# ZK1236.5, Uncharacterized protein ZK1236.5 in Caenorhabditis elegans

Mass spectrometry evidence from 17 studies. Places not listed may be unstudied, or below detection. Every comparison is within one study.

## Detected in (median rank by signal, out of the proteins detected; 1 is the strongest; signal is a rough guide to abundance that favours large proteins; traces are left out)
- L4 larva: #1100 of 6000 (1 study)
- whole animal: #2100 of 5000 (3 studies, 1600 to 2700)
- whole body: #2300 of 5200 (6 studies, 1100 to 3000)
- larva: #1900 of 3300 (1 study)
- gonad: #1700 of 2700 (1 study)
- whole organism: #2300 of 4100 (4 studies, 1800 to 3100)
- young adult: #2900 of 4900 (1 study)

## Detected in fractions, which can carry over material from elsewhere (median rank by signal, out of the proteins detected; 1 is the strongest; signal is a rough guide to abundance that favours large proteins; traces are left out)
- L4 larva, mitochondria: #1200 of 5900 (1 study)

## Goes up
- ncl-1 RNAi vs control RNAi at adult day 6, in whole adult Caenorhabditis elegans worms fed E. coli HT115: 1.6× (n=5)
- ncl-1 RNAi vs control RNAi at adult day 12, in whole adult Caenorhabditis elegans worms fed E. coli HT115: 1.6× (n=5)

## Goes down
- day 6 vs day 0, wild type, in insoluble protein aggregates from Caenorhabditis elegans: 3.1× (n=3)
- day 5 vs day 1 of adulthood, wild type, in whole adult C. elegans worms: 5.3× (n=4)